# Metabolites in extracellular vesicles from the stool of healthy human adults

Extracellular vesicles were isolated from the stool of healthy adults, washed, and analysed by gas chromatography time-of-flight mass spectrometry. Vesicles in stool come mainly from gut bacteria and carry lipids, proteins, nucleic acids and small molecules. The deposited panel covers a small set of amino acids, organic and fatty acids, and amines.

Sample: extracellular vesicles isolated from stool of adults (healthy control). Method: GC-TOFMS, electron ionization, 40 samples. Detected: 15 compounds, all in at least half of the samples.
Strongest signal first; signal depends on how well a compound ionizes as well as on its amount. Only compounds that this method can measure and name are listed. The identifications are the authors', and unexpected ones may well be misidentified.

compound,detected_in
Palmitic acid,40/40
Alanine,39/40
Phenol,40/40
Lysine,40/40
Tyramine,40/40
Leucine,35/40
Ethanolamine,40/40
Aminoisobutyric acid,40/40
Isoleucine,35/40
Furoic acid,40/40
Oleic acid,40/40
Hexanoic acid,40/40
Butyric acid,30/40
Oxalic acid,39/40
Succinic acid,40/40

Palmitic acid makes up by far the largest share of the panel, well above alanine, phenol and lysine. Microbial fermentation products appear here, including phenol, which gut bacteria make from tyrosine, the short-chain fatty acid butyric acid, and the medium-chain fatty acid hexanoic acid. The panel is a small preselected set of metabolites, not a broad profile.